== dnajc17, DnaJ homolog subfamily C member 17 in Danio rerio ==

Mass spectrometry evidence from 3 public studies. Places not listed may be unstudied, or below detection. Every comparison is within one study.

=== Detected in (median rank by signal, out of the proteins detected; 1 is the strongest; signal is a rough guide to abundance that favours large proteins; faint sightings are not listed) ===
liver [rank 2400 of 5200 (1 study)]
larval trunk [rank 3700 of 5700 (1 study)]

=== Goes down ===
day 28 (late stationary phase) vs day 4 (early exponential phase) [zebrafish PAC2 embryonic cell line cultured cells]: 1.6× (n=3)
day 18 (early stationary phase) vs day 7 (mid-exponential phase) [zebrafish PAC2 embryonic cell line cultured cells]: 1.6× (n=3)